== Thiol-disulfide oxidoreductase YkuV (ykuV) in Bacillus subtilis ==

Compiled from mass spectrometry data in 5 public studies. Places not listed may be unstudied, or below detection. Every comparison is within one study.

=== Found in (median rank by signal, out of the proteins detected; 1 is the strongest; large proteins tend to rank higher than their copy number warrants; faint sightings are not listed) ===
spores and germinating cells [no. 710 of 1500 (1 study)]
spores [no. 920 of 1500 (2 studies, 780 to 1100)]
pellicle biofilm [no. 1600 of 2500 (1 study)]

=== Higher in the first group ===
Bacillus subtilis 168 cells grown in LB; transition phase vs late exponential phase, (p)ppGpp0 mutant: quantified only in ppGpp0 transition (n=4)
pellicle biofilm of Bacillus subtilis NCIB 3610; 20 h vs 8 h of biofilm growth: 2.9x (n=3)
pellicle biofilm of Bacillus subtilis NCIB 3610; 32 h vs 8 h of biofilm growth: 3.7x (n=3)